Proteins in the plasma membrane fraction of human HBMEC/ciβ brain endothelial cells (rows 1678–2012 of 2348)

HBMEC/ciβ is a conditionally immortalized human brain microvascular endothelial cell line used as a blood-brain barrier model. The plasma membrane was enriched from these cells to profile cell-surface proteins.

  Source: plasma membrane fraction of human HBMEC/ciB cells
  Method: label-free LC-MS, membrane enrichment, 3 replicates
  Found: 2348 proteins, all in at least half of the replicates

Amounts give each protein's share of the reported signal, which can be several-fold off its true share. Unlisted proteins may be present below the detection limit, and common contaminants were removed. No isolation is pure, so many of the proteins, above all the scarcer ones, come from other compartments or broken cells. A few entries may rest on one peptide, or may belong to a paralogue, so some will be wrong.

1678. STXBP2 (Syntaxin-binding protein 2) [Q15833]: 24 ppm
1679. PTCD3 (Small ribosomal subunit protein mS39) [Q96EY7]: 24 ppm
1680. PSMB8 (Proteasome subunit beta type-8) [P28062]: 24 ppm
1681. BAX (Apoptosis regulator BAX) [Q07812]: 24 ppm
1682. PDCD1LG2 (Programmed cell death 1 ligand 2) [Q9BQ51]: 24 ppm
1683. MRPL47 (Large ribosomal subunit protein uL29m) [Q9HD33]: 24 ppm
1684. SLC25A40 (Mitochondrial glutathione transporter SLC25A40) [Q8TBP6]: 23 ppm
1685. XXYLT1 (Xyloside xylosyltransferase 1) [Q8NBI6]: 23 ppm
1686. EXOC1 (Exocyst complex component 1) [Q9NV70]: 23 ppm
1687. HLA-E (HLA class I histocompatibility antigen, alpha chain E) [P13747]: 23 ppm
1688. HNRNPA0 (Heterogeneous nuclear ribonucleoprotein A0) [Q13151]: 23 ppm
1689. TMEM115 (Transmembrane protein 115) [Q12893]: 23 ppm
1690. NDUFA3 (NADH dehydrogenase [ubiquinone] 1 alpha subcomplex subunit 3) [O95167]: 23 ppm
1691. TEK (Angiopoietin-1 receptor) [Q02763]: 23 ppm
1692. HEBP1 (Heme-binding protein 1) [Q9NRV9]: 23 ppm
1693. DYNLT1 (Dynein light chain Tctex-type 1) [P63172]: 23 ppm
1694. NID1 (Nidogen-1) [P14543]: 23 ppm
1695. MPST (3-mercaptopyruvate sulfurtransferase) [P25325]: 23 ppm
1696. LRRC8E (Volume-regulated anion channel subunit LRRC8E) [Q6NSJ5]: 23 ppm
1697. CYP20A1 (Cytochrome P450 20A1) [Q6UW02]: 23 ppm
1698. LLGL1 (Lethal(2) giant larvae protein homolog 1) [Q15334]: 23 ppm
1699. DCTN1 (Dynactin subunit 1) [Q14203]: 23 ppm
1700. UBA2 (SUMO-activating enzyme subunit 2) [Q9UBT2]: 23 ppm
1701. IL6ST (Interleukin-6 receptor subunit beta) [P40189]: 23 ppm
1702. LYPLA1 (Acyl-protein thioesterase 1) [O75608]: 23 ppm
1703. ATP5F1E (ATP synthase F(1) complex subunit epsilon, mitochondrial) [P56381]: 23 ppm
1704. NEDD4 (E3 ubiquitin-protein ligase NEDD4) [P46934]: 23 ppm
1705. CUL4B (Cullin-4B) [Q13620]: 23 ppm
1706. PCYT1A (Choline-phosphate cytidylyltransferase A) [P49585]: 23 ppm
1707. PDHX (Pyruvate dehydrogenase protein X component, mitochondrial) [O00330]: 23 ppm
1708. SLC39A1 (Zinc transporter ZIP1) [Q9NY26]: 23 ppm
1709. DPM3 (Dolichol-phosphate mannosyltransferase subunit 3) [Q9P2X0]: 23 ppm
1710. ALG2 (Alpha-1,3/1,6-mannosyltransferase ALG2) [Q9H553]: 23 ppm
1711. KDR (Vascular endothelial growth factor receptor 2) [P35968]: 23 ppm
1712. PSPC1 (Paraspeckle component 1) [Q8WXF1]: 22 ppm
1713. TARDBP (TAR DNA-binding protein 43) [Q13148]: 22 ppm
1714. CDS2 (Phosphatidate cytidylyltransferase 2) [O95674]: 22 ppm
1715. ABCB7 (Iron-sulfur clusters transporter ABCB7, mitochondrial) [O75027]: 22 ppm
1716. PLAA (Phospholipase A-2-activating protein) [Q9Y263]: 22 ppm
1717. NMT2 (Glycylpeptide N-tetradecanoyltransferase 2) [O60551]: 22 ppm
1718. PSMC6 (26S proteasome regulatory subunit 10B) [P62333]: 22 ppm
1719. HPRT1 (Hypoxanthine-guanine phosphoribosyltransferase) [P00492]: 22 ppm
1720. APLP2 (Amyloid beta precursor like protein 2) [Q06481]: 22 ppm
1721. TEX264 (Testis-expressed protein 264) [Q9Y6I9]: 22 ppm
1722. SLC1A4 (Neutral amino acid transporter A) [P43007]: 22 ppm
1723. SFT2D2 (Vesicle transport protein SFT2B) [O95562]: 22 ppm
1724. MRPL38 (Large ribosomal subunit protein mL38) [Q96DV4]: 22 ppm
1725. ILK (Scaffold protein ILK) [Q13418]: 22 ppm
1726. GAA (Lysosomal alpha-glucosidase) [P10253]: 22 ppm
1727. AFDN (Afadin) [P55196]: 21 ppm
1728. BNIP1 (Vesicle transport protein SEC20) [Q12981]: 21 ppm
1729. SELENOT (Thioredoxin reductase-like selenoprotein T) [P62341]: 21 ppm
1730. MTPN (Myotrophin) [P58546]: 21 ppm
1731. TMX4 (Thioredoxin-related transmembrane protein 4) [Q9H1E5]: 21 ppm
1732. ESD (S-formylglutathione hydrolase) [P10768]: 21 ppm
1733. MRPL28 (Large ribosomal subunit protein bL28m) [Q13084]: 21 ppm
1734. TMEM222 (Transmembrane protein 222) [Q9H0R3]: 21 ppm
1735. PPOX (Protoporphyrinogen oxidase) [P50336]: 21 ppm
1736. HMGB3 (High mobility group protein B3) [O15347]: 21 ppm
1737. MCM5 (DNA replication licensing factor MCM5) [P33992]: 21 ppm
1738. CNBP (CCHC-type zinc finger nucleic acid binding protein) [P62633]: 21 ppm
1739. LSM2 (U6 snRNA-associated Sm-like protein LSm2) [Q9Y333]: 21 ppm
1740. TJP2 (Tight junction protein 2) [Q9UDY2]: 21 ppm
1741. AARS2 (Alanine--tRNA ligase, mitochondrial) [Q5JTZ9]: 21 ppm
1742. DOCK9 (Dedicator of cytokinesis protein 9) [Q9BZ29]: 21 ppm
1743. VAMP8 (Vesicle-associated membrane protein 8) [Q9BV40]: 21 ppm
1744. RHOT1 (Mitochondrial Rho GTPase 1) [Q8IXI2]: 21 ppm
1745. CHMP6 (Charged multivesicular body protein 6) [Q96FZ7]: 21 ppm
1746. RPS27 (Small ribosomal subunit protein eS27) [P42677]: 21 ppm
1747. PDCD5 (Programmed cell death protein 5) [O14737]: 20 ppm
1748. GOLGB1 (Golgin subfamily B member 1) [Q14789]: 20 ppm
1749. MAN1B1 (Endoplasmic reticulum mannosyl-oligosaccharide 1,2-alpha-mannosidase) [Q9UKM7]: 20 ppm
1750. AP1S2 (AP-1 complex subunit sigma-2) [P56377]: 20 ppm
1751. LPCAT1 (Lysophosphatidylcholine acyltransferase 1) [Q8NF37]: 20 ppm
1752. MICB (MHC class I polypeptide-related sequence B) [Q29980]: 20 ppm
1753. LCLAT1 (Lysocardiolipin acyltransferase 1) [Q6UWP7]: 20 ppm
1754. SLC39A7 (Zinc transporter SLC39A7) [Q92504]: 20 ppm
1755. RSL1D1 (Ribosomal L1 domain-containing protein 1) [O76021]: 20 ppm
1756. USO1 (General vesicular transport factor p115) [O60763]: 20 ppm
1757. YIF1A (Protein YIF1A) [O95070]: 20 ppm
1758. SLC2A6 (Solute carrier family 2, facilitated glucose transporter member 6) [Q9UGQ3]: 20 ppm
1759. TWF1 (Twinfilin-1) [Q12792]: 20 ppm
1760. PAFAH1B1 (Platelet-activating factor acetylhydrolase IB subunit beta) [P43034]: 20 ppm
1761. LIPA (Lysosomal acid lipase/cholesteryl ester hydrolase) [P38571]: 20 ppm
1762. CSDE1 (Cold shock domain-containing protein E1) [O75534]: 20 ppm
1763. TMEM256-PLSCR3 (TMEM256-PLSCR3 readthrough (NMD candidate)) [K7ERE1]: 20 ppm
1764. COA3 (Cytochrome c oxidase assembly factor 3 homolog, mitochondrial) [Q9Y2R0]: 20 ppm
1765. ACO1 (Cytoplasmic aconitate hydratase) [P21399]: 20 ppm
1766. NDUFA12 (NADH dehydrogenase [ubiquinone] 1 alpha subcomplex subunit 12) [Q9UI09]: 20 ppm
1767. PFDN2 (Prefoldin subunit 2) [Q9UHV9]: 20 ppm
1768. SH3PXD2B (SH3 and PX domain-containing protein 2B) [A1X283]: 20 ppm
1769. WBP2 (WW domain-binding protein 2) [Q969T9]: 20 ppm
1770. EPN1 (Epsin-1) [Q9Y6I3]: 19 ppm
1771. OXSR1 (Serine/threonine-protein kinase OSR1) [O95747]: 19 ppm
1772. HACD2 (Very-long-chain (3R)-3-hydroxyacyl-CoA dehydratase 2) [Q6Y1H2]: 19 ppm
1773. PFKL (ATP-dependent 6-phosphofructokinase, liver type) [P17858]: 19 ppm
1774. SLC25A20 (Mitochondrial carnitine/acylcarnitine carrier protein) [O43772]: 19 ppm
1775. TPM2 (Tropomyosin beta chain) [P07951]: 19 ppm
1776. SLC38A2 (Sodium-coupled neutral amino acid symporter 2) [Q96QD8]: 19 ppm
1777. UBE2L3 (Ubiquitin-conjugating enzyme E2 L3) [P68036]: 19 ppm
1778. TSPAN4 (Tetraspanin-4) [O14817]: 19 ppm
1779. UBQLN2 (Ubiquilin-2) [Q9UHD9]: 19 ppm
1780. ALYREF (THO complex subunit 4) [Q86V81]: 19 ppm
1781. NAGLU (Alpha-N-acetylglucosaminidase) [P54802]: 19 ppm
1782. SPRYD7 (SPRY domain-containing protein 7) [Q5W111]: 19 ppm
1783. QSOX1 (Sulfhydryl oxidase 1) [O00391]: 19 ppm
1784. ABLIM3 (Actin-binding LIM protein 3) [O94929]: 19 ppm
1785. GALNT1 (Polypeptide N-acetylgalactosaminyltransferase 1) [Q10472]: 19 ppm
1786. IGF2BP1 (Insulin-like growth factor 2 mRNA-binding protein 1) [Q9NZI8]: 19 ppm
1787. EPS15L1 (Epidermal growth factor receptor substrate 15-like 1) [Q9UBC2]: 19 ppm
1788. SERINC1 (Serine incorporator 1) [Q9NRX5]: 19 ppm
1789. CYP27A1 (Sterol 26-hydroxylase, mitochondrial) [Q02318]: 19 ppm
1790. NLN (Neurolysin, mitochondrial) [Q9BYT8]: 19 ppm
1791. UQCC5 (Ubiquinol-cytochrome c reductase complex assembly factor 5) [Q8WVI0]: 19 ppm
1792. EIF5B (Eukaryotic translation initiation factor 5B) [O60841]: 19 ppm
1793. BCKDHB (2-oxoisovalerate dehydrogenase subunit beta, mitochondrial) [P21953]: 19 ppm
1794. SKIC8 (Superkiller complex protein 8) [Q9GZS3]: 18 ppm
1795. PIK3C2A (Phosphatidylinositol 4-phosphate 3-kinase C2 domain-containing subunit alpha) [O00443]: 18 ppm
1796. TPBG (Trophoblast glycoprotein) [Q13641]: 18 ppm
1797. RPS29 (Small ribosomal subunit protein uS14) [P62273]: 18 ppm
1798. FDXR (NADPH:adrenodoxin oxidoreductase, mitochondrial) [P22570]: 18 ppm
1799. COX6A1 (Cytochrome c oxidase subunit 6A1, mitochondrial) [P12074]: 18 ppm
1800. H1-0 (Histone H1.0) [P07305]: 18 ppm
1801. MRPL48 (Large ribosomal subunit protein mL48) [Q96GC5]: 18 ppm
1802. CLCC1 (Chloride channel CLIC-like protein 1) [Q96S66]: 18 ppm
1803. SLC7A1 (High affinity cationic amino acid transporter 1) [P30825]: 18 ppm
1804. ABRACL (Costars family protein ABRACL) [Q9P1F3]: 18 ppm
1805. GUSB (Beta-glucuronidase) [P08236]: 18 ppm
1806. COMMD3 (COMM domain-containing protein 3) [Q9UBI1]: 18 ppm
1807. OCC1 (Overexpressed in colon carcinoma 1 protein) [Q8TAD7]: 18 ppm
1808. DDX39B (Spliceosome RNA helicase DDX39B) [Q13838]: 18 ppm
1809. SH3BGRL (Adapter SH3BGRL) [O75368]: 18 ppm
1810. MPZL2 (Myelin protein zero-like protein 2) [O60487]: 18 ppm
1811. NASP (Nuclear autoantigenic sperm protein) [P49321]: 18 ppm
1812. CHID1 (Chitinase domain-containing protein 1) [Q9BWS9]: 18 ppm
1813. SEMA3C (Semaphorin-3C) [Q99985]: 18 ppm
1814. RABAC1 (Prenylated Rab acceptor protein 1) [Q9UI14]: 18 ppm
1815. MRPL53 (Large ribosomal subunit protein mL53) [Q96EL3]: 18 ppm
1816. COX19 (Cytochrome c oxidase assembly protein COX19) [Q49B96]: 18 ppm
1817. FNDC3A (Fibronectin type-III domain-containing protein 3A) [Q9Y2H6]: 18 ppm
1818. AIMP1 (Aminoacyl tRNA synthase complex-interacting multifunctional protein 1) [Q12904]: 18 ppm
1819. TMEM35A (Novel acetylcholine receptor chaperone) [Q53FP2]: 18 ppm
1820. DRG1 (Developmentally-regulated GTP-binding protein 1) [Q9Y295]: 17 ppm
1821. EIF4A3 (Eukaryotic initiation factor 4A-III) [P38919]: 17 ppm
1822. MRPS24 (Small ribosomal subunit protein uS3m) [Q96EL2]: 17 ppm
1823. FHL1 (Four and a half LIM domains protein 1) [Q13642]: 17 ppm
1824. WDR11 (WD repeat-containing protein 11) [Q9BZH6]: 17 ppm
1825. TWF2 (Twinfilin-2) [Q6IBS0]: 17 ppm
1826. PSMC4 (26S proteasome regulatory subunit 6B) [P43686]: 17 ppm
1827. NDUFB1 (NADH dehydrogenase [ubiquinone] 1 beta subcomplex subunit 1) [O75438]: 17 ppm
1828. TGOLN2 (Trans-Golgi network integral membrane protein 2) [O43493]: 17 ppm
1829. GOLPH3 (Golgi phosphoprotein 3) [Q9H4A6]: 17 ppm
1830. PIGT (GPI-anchor transamidase component PIGT) [Q969N2]: 17 ppm
1831. CTPS1 (CTP synthase 1) [P17812]: 17 ppm
1832. MRPS10 (Small ribosomal subunit protein uS10m) [P82664]: 17 ppm
1833. RSU1 (Ras suppressor protein 1) [Q15404]: 17 ppm
1834. ARHGAP1 (Rho GTPase-activating protein 1) [Q07960]: 17 ppm
1835. STAM (Signal transducing adapter molecule 1) [Q92783]: 17 ppm
1836. SRP9 (Signal recognition particle 9 kDa protein) [P49458]: 17 ppm
1837. HARS2 (Histidine--tRNA ligase, mitochondrial) [P49590]: 17 ppm
1838. GYS1 (Glycogen [starch] synthase, muscle) [P13807]: 17 ppm
1839. UBA3 (NEDD8-activating enzyme E1 catalytic subunit) [Q8TBC4]: 17 ppm
1840. AIDA (Axin interactor, dorsalization-associated protein) [Q96BJ3]: 17 ppm
1841. KDELR3 (ER lumen protein-retaining receptor 3) [O43731]: 17 ppm
1842. SARS1 (Serine--tRNA ligase, cytoplasmic) [P49591]: 17 ppm
1843. SLC20A1 (Sodium-dependent phosphate transporter 1) [Q8WUM9]: 17 ppm
1844. SLK (STE20-like serine/threonine-protein kinase) [Q9H2G2]: 17 ppm
1845. COA7 (Cytochrome c oxidase assembly factor 7) [Q96BR5]: 17 ppm
1846. ZDHHC13 (Palmitoyltransferase ZDHHC13) [Q8IUH4]: 17 ppm
1847. EXOC6B (Exocyst complex component 6B) [Q9Y2D4]: 17 ppm
1848. LNPK (Endoplasmic reticulum junction formation protein lunapark) [Q9C0E8]: 17 ppm
1849. PSMD8 (26S proteasome non-ATPase regulatory subunit 8) [P48556]: 17 ppm
1850. PSMC5 (26S proteasome regulatory subunit 8) [P62195]: 16 ppm
1851. MRPS7 (Small ribosomal subunit protein uS7m) [Q9Y2R9]: 16 ppm
1852. U2AF2 (Splicing factor U2AF 65 kDa subunit) [P26368]: 16 ppm
1853. ELAVL1 (ELAV-like protein 1) [Q15717]: 16 ppm
1854. OPA3 (Optic atrophy 3 protein) [Q9H6K4]: 16 ppm
1855. LARS2 (Leucine--tRNA ligase, mitochondrial) [Q15031]: 16 ppm
1856. STX18 (Syntaxin-18) [Q9P2W9]: 16 ppm
1857. DPY30 (Protein dpy-30 homolog) [Q9C005]: 16 ppm
1858. IGF2BP2 (Insulin-like growth factor 2 mRNA-binding protein 2) [Q9Y6M1]: 16 ppm
1859. SLC23A2 (Solute carrier family 23 member 2) [Q9UGH3]: 16 ppm
1860. HNRNPDL (Heterogeneous nuclear ribonucleoprotein D-like) [O14979]: 16 ppm
1861. SMC4 (Structural maintenance of chromosomes protein 4) [Q9NTJ3]: 16 ppm
1862. FLII (Protein flightless-1 homolog) [Q13045]: 16 ppm
1863. RCC2 (Protein RCC2) [Q9P258]: 16 ppm
1864. PPIC (Peptidyl-prolyl cis-trans isomerase C) [P45877]: 16 ppm
1865. NDUFB9 (NADH dehydrogenase [ubiquinone] 1 beta subcomplex subunit 9) [Q9Y6M9]: 16 ppm
1866. UBE2D3 (Ubiquitin-conjugating enzyme E2 D3) [P61077]: 16 ppm
1867. PTX3 (Pentraxin-related protein PTX3) [P26022]: 16 ppm
1868. XPNPEP1 (Xaa-Pro aminopeptidase 1) [Q9NQW7]: 16 ppm
1869. PDE12 (2',5'-phosphodiesterase 12) [Q6L8Q7]: 16 ppm
1870. KPNA3 (Importin subunit alpha-4) [O00505]: 16 ppm
1871. KDELR2 (ER lumen protein-retaining receptor 2) [P33947]: 16 ppm
1872. UBAP2L (Ubiquitin-associated protein 2-like) [Q14157]: 15 ppm
1873. TREX1 (Three-prime repair exonuclease 1) [Q9NSU2]: 15 ppm
1874. ITGA10 (Integrin alpha-10) [O75578]: 15 ppm
1875. CNDP2 (Cytosolic non-specific dipeptidase) [Q96KP4]: 15 ppm
1876. FUCA1 (Tissue alpha-L-fucosidase) [P04066]: 15 ppm
1877. PRPF19 (Pre-mRNA-processing factor 19) [Q9UMS4]: 15 ppm
1878. RARS2 (Probable arginine--tRNA ligase, mitochondrial) [Q5T160]: 15 ppm
1879. EMC4 (ER membrane protein complex subunit 4) [Q5J8M3]: 15 ppm
1880. EIF5 (Eukaryotic translation initiation factor 5) [P55010]: 15 ppm
1881. CCNY (Cyclin-Y) [Q8ND76]: 15 ppm
1882. MINPP1 (Multiple inositol polyphosphate phosphatase 1) [Q9UNW1]: 15 ppm
1883. SEL1L (Protein sel-1 homolog 1) [Q9UBV2]: 15 ppm
1884. GADD45GIP1 (Large ribosomal subunit protein mL64) [Q8TAE8]: 15 ppm
1885. MRPS30 (Large ribosomal subunit protein mL65) [Q9NP92]: 15 ppm
1886. NUCB1 (Nucleobindin-1) [Q02818]: 15 ppm
1887. ATP6V0A2 (V-type proton ATPase 116 kDa subunit a 2) [Q9Y487]: 15 ppm
1888. TK1 (Thymidine kinase, cytosolic) [P04183]: 15 ppm
1889. RHBDD2 (Rhomboid domain-containing protein 2) [Q6NTF9]: 15 ppm
1890. P3H3 (Prolyl 3-hydroxylase 3) [Q8IVL6]: 15 ppm
1891. ABHD17B (Alpha/beta hydrolase domain-containing protein 17B) [Q5VST6]: 15 ppm
1892. FADS3 (Fatty acid desaturase 3) [Q9Y5Q0]: 15 ppm
1893. SERINC3 (Serine incorporator 3) [Q13530]: 15 ppm
1894. NUP93 (Nuclear pore complex protein Nup93) [Q8N1F7]: 15 ppm
1895. EWSR1 (RNA-binding protein EWS) [Q01844]: 15 ppm
1896. RPS15 (Small ribosomal subunit protein uS19) [P62841]: 15 ppm
1897. RAB3B (Ras-related protein Rab-3B) [P20337]: 15 ppm
1898. LRRC1 (Leucine-rich repeat-containing protein 1) [Q9BTT6]: 15 ppm
1899. SDF4 (45 kDa calcium-binding protein) [Q9BRK5]: 15 ppm
1900. ENPP1 (Ectonucleotide pyrophosphatase/phosphodiesterase family member 1) [P22413]: 14 ppm
1901. HIP1 (Huntingtin-interacting protein 1) [O00291]: 14 ppm
1902. HINT1 (Adenosine 5'-monophosphoramidase HINT1) [P49773]: 14 ppm
1903. CLINT1 (Clathrin interactor 1) [Q14677]: 14 ppm
1904. UBE2M (NEDD8-conjugating enzyme Ubc12) [P61081]: 14 ppm
1905. FDX1 (Adrenodoxin, mitochondrial) [P10109]: 14 ppm
1906. KANK2 (KN motif and ankyrin repeat domain-containing protein 2) [Q63ZY3]: 14 ppm
1907. MTFR1L (Mitochondrial fission regulator 1-like) [Q9H019]: 14 ppm
1908. ERH (Enhancer of rudimentary homolog) [P84090]: 14 ppm
1909. RTN4IP1 (NAD(P)H oxidoreductase RTN4IP1, mitochondrial) [Q8WWV3]: 14 ppm
1910. FAM210B (Protein FAM210B, mitochondrial) [Q96KR6]: 14 ppm
1911. SLC25A19 (Mitochondrial thiamine pyrophosphate carrier) [Q9HC21]: 14 ppm
1912. HTATIP2 (Protein HTATIP2) [Q9BUP3]: 14 ppm
1913. NT5DC3 (5'-nucleotidase domain-containing protein 3) [Q86UY8]: 14 ppm
1914. MCM7 (DNA replication licensing factor MCM7) [P33993]: 14 ppm
1915. SLC43A3 (Equilibrative nucleobase transporter 1) [Q8NBI5]: 14 ppm
1916. MRPL24 (Large ribosomal subunit protein uL24m) [Q96A35]: 14 ppm
1917. CBR1 (Carbonyl reductase [NADPH] 1) [P16152]: 14 ppm
1918. HNRNPA3 (Heterogeneous nuclear ribonucleoprotein A3) [P51991]: 14 ppm
1919. SLC25A32 (Solute carrier family 25 member 32) [Q9H2D1]: 14 ppm
1920. VASP (Vasodilator-stimulated phosphoprotein) [P50552]: 14 ppm
1921. EIF2A (Eukaryotic translation initiation factor 2A) [Q9BY44]: 14 ppm
1922. CAST (Calpastatin) [P20810]: 14 ppm
1923. PAM16 (Mitochondrial import inner membrane translocase subunit TIM16) [Q9Y3D7]: 14 ppm
1924. STX6 (Syntaxin-6) [O43752]: 14 ppm
1925. ITCH (E3 ubiquitin-protein ligase Itchy homolog) [Q96J02]: 14 ppm
1926. NIT2 (Omega-amidase NIT2) [Q9NQR4]: 14 ppm
1927. CST3 (Cystatin-C) [P01034]: 14 ppm
1928. COX7A2L (Cytochrome c oxidase subunit 7A2-like, mitochondrial) [O14548]: 14 ppm
1929. ALDH3B1 (Aldehyde dehydrogenase family 3 member B1) [P43353]: 14 ppm
1930. SYNGR1 (Synaptogyrin-1) [O43759]: 14 ppm
1931. SEC24D (Protein transport protein Sec24D) [O94855]: 13 ppm
1932. PKN2 (Serine/threonine-protein kinase N2) [Q16513]: 13 ppm
1933. MTRES1 (Mitochondrial transcription rescue factor 1) [Q9P0P8]: 13 ppm
1934. GYPC (Glycophorin-C) [P04921]: 13 ppm
1935. TIMM8B (Mitochondrial import inner membrane translocase subunit Tim8 B) [Q9Y5J9]: 13 ppm
1936. VMP1 (Vacuole membrane protein 1) [Q96GC9]: 13 ppm
1937. ETFDH (Electron transfer flavoprotein-ubiquinone oxidoreductase, mitochondrial) [Q16134]: 13 ppm
1938. OCLN (Occludin) [Q16625]: 13 ppm
1939. MATR3 (Matrin-3) [P43243]: 13 ppm
1940. ME3 (NADP-dependent malic enzyme, mitochondrial) [Q16798]: 13 ppm
1941. VPS4A (Vacuolar protein sorting-associated protein 4A) [Q9UN37]: 13 ppm
1942. HIP1R (Huntingtin-interacting protein 1-related protein) [O75146]: 13 ppm
1943. FKBP5 (Peptidyl-prolyl cis-trans isomerase FKBP5) [Q13451]: 13 ppm
1944. FDPS (Farnesyl pyrophosphate synthase) [P14324]: 13 ppm
1945. RETREG2 (Reticulophagy regulator 2) [Q8NC44]: 13 ppm
1946. DTYMK (Thymidylate kinase) [P23919]: 13 ppm
1947. PEPD (Xaa-Pro dipeptidase) [P12955]: 13 ppm
1948. LPGAT1 (Acyl-CoA:lysophosphatidylglycerol acyltransferase 1) [Q92604]: 13 ppm
1949. MRPL50 (Large ribosomal subunit protein mL50) [Q8N5N7]: 13 ppm
1950. TOP1 (DNA topoisomerase 1) [P11387]: 13 ppm
1951. BTN2A1 (Butyrophilin subfamily 2 member A1) [Q7KYR7]: 13 ppm
1952. PFDN5 (Prefoldin subunit 5) [Q99471]: 13 ppm
1953. DNAJC7 (DnaJ homolog subfamily C member 7) [Q99615]: 13 ppm
1954. BUB3 (Mitotic checkpoint protein BUB3) [O43684]: 13 ppm
1955. BRI3 (Membrane protein BRI3) [O95415]: 13 ppm
1956. SEC31A (Protein transport protein Sec31A) [O94979]: 13 ppm
1957. DNAJC9 (DnaJ homolog subfamily C member 9) [Q8WXX5]: 13 ppm
1958. ADAR (Double-stranded RNA-specific adenosine deaminase) [P55265]: 13 ppm
1959. NRP2 (Neuropilin-2) [O60462]: 13 ppm
1960. CHCHD4 (Mitochondrial intermembrane space import and assembly protein 40) [Q8N4Q1]: 13 ppm
1961. VBP1 (Prefoldin subunit 3) [P61758]: 13 ppm
1962. FADS1 (Acyl-CoA (8-3)-desaturase) [O60427]: 13 ppm
1963. SLC4A7 (Sodium bicarbonate cotransporter 3) [Q9Y6M7]: 12 ppm
1964. SDC4 (Syndecan-4) [P31431]: 12 ppm
1965. TAMM41 (Phosphatidate cytidylyltransferase, mitochondrial) [Q96BW9]: 12 ppm
1966. RNPEP (Aminopeptidase B) [Q9H4A4]: 12 ppm
1967. PSME3 (Proteasome activator complex subunit 3) [P61289]: 12 ppm
1968. MICU2 (Calcium uptake protein 2, mitochondrial) [Q8IYU8]: 12 ppm
1969. DAGLB (Diacylglycerol lipase-beta) [Q8NCG7]: 12 ppm
1970. C3 (Complement C3) [P01024]: 12 ppm
1971. GOSR1 (Golgi SNAP receptor complex member 1) [O95249]: 12 ppm
1972. ACP1 (Low molecular weight phosphotyrosine protein phosphatase) [P24666]: 12 ppm
1973. MRPL3 (Large ribosomal subunit protein uL3m) [P09001]: 12 ppm
1974. PIGS (GPI-anchor transamidase component PIGS) [Q96S52]: 12 ppm
1975. LYRM4 (LYR motif-containing protein 4) [Q9HD34]: 12 ppm
1976. EMD (Emerin) [P50402]: 12 ppm
1977. TOR4A (Torsin-4A) [Q9NXH8]: 12 ppm
1978. MGAT1 (Alpha-1,3-mannosyl-glycoprotein 2-beta-N-acetylglucosaminyltransferase) [P26572]: 12 ppm
1979. NNMT (Nicotinamide N-methyltransferase) [P40261]: 12 ppm
1980. WASHC5 (WASH complex subunit 5) [Q12768]: 12 ppm
1981. DRAM2 (DNA damage-regulated autophagy modulator protein 2) [Q6UX65]: 12 ppm
1982. NDUFC2 (NADH dehydrogenase [ubiquinone] 1 subunit C2) [O95298]: 12 ppm
1983. ABCB10 (ATP-binding cassette sub-family B member 10, mitochondrial) [Q9NRK6]: 12 ppm
1984. HARS1 (Histidine--tRNA ligase, cytoplasmic) [P12081]: 12 ppm
1985. KCTD12 (BTB/POZ domain-containing protein KCTD12) [Q96CX2]: 12 ppm
1986. ULBP2 (UL16-binding protein 2) [Q9BZM5]: 12 ppm
1987. HNRNPR (Heterogeneous nuclear ribonucleoprotein R) [O43390]: 12 ppm
1988. TMEM14C (Transmembrane protein 14C) [Q9P0S9]: 12 ppm
1989. ATP11A (Phospholipid-transporting ATPase IH) [P98196]: 12 ppm
1990. TUBA4A (Tubulin alpha-4A chain) [P68366]: 12 ppm
1991. U2AF1 (Splicing factor U2AF 35 kDa subunit) [Q01081]: 12 ppm
1992. RHEB (GTP-binding protein Rheb) [Q15382]: 12 ppm
1993. MOXD1 (DBH-like monooxygenase protein 1) [Q6UVY6]: 12 ppm
1994. DEGS1 (Sphingolipid delta(4)-desaturase DES1) [O15121]: 11 ppm
1995. ZC3HAV1 (Zinc finger CCCH-type antiviral protein 1) [Q7Z2W4]: 11 ppm
1996. MIPEP (Mitochondrial intermediate peptidase) [Q99797]: 11 ppm
1997. CDH13 (Cadherin-13) [P55290]: 11 ppm
1998. YIPF5 (Protein YIPF5) [Q969M3]: 11 ppm
1999. TOM1 (Target of Myb1 membrane trafficking protein) [O60784]: 11 ppm
2000. AGFG1 (Arf-GAP domain and FG repeat-containing protein 1) [P52594]: 11 ppm
2001. OPTN (Optineurin) [Q96CV9]: 11 ppm
2002. GLCE (D-glucuronyl C5-epimerase) [O94923]: 11 ppm
2003. TMPO (Lamina-associated polypeptide 2, isoform alpha) [P42166]: 11 ppm
2004. UBR4 (E3 ubiquitin-protein ligase UBR4) [Q5T4S7]: 11 ppm
2005. UQCC2 (Ubiquinol-cytochrome c reductase complex assembly factor 2) [Q9BRT2]: 11 ppm
2006. UQCC1 (Ubiquinol-cytochrome c reductase complex assembly factor 1) [Q9NVA1]: 11 ppm
2007. LAMA5 (Laminin subunit alpha-5) [O15230]: 11 ppm
2008. LEPROT (Leptin receptor gene-related protein) [O15243]: 11 ppm
2009. CARS1 (Cysteine--tRNA ligase, cytoplasmic) [P49589]: 11 ppm
2010. RRM1 (Ribonucleoside-diphosphate reductase large subunit) [P23921]: 11 ppm
2011. TOMM7 (Mitochondrial import receptor subunit TOM7 homolog) [Q9P0U1]: 11 ppm
2012. PNPLA8 (Calcium-independent phospholipase A2-gamma) [Q9NP80]: 11 ppm